# Streptomyces coelicolor leuD 3-isopropylmalate dehydratase small subunit

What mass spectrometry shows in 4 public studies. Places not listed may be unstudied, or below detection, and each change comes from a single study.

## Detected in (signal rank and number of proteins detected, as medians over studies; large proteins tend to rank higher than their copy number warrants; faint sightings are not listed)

cultured cells — #680 of 1800 (4 studies, 140 to 1200)

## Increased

strain 2H1I vs wild type, in Streptomyces coelicolor colonies grown on SFM agar: 3-fold (n=3)
strain 8H1B vs wild type, in Streptomyces coelicolor colonies grown on SFM agar: 2-fold (n=3)
strain 9H1A vs wild type, in Streptomyces coelicolor colonies grown on SFM agar: 4.7-fold (n=3)
strain 9H1B vs wild type, in Streptomyces coelicolor colonies grown on SFM agar: 1.7-fold (n=3)

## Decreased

41 h vs 29 h after inoculation (after vs before phosphate depletion), in mycelium of Streptomyces coelicolor M145 from batch fermentations: 1.5-fold (n=3)
65 h vs 33 h after inoculation (after vs before phosphate depletion), in mycelium of Streptomyces coelicolor M1152 from batch fermentations: 2.6-fold (n=3)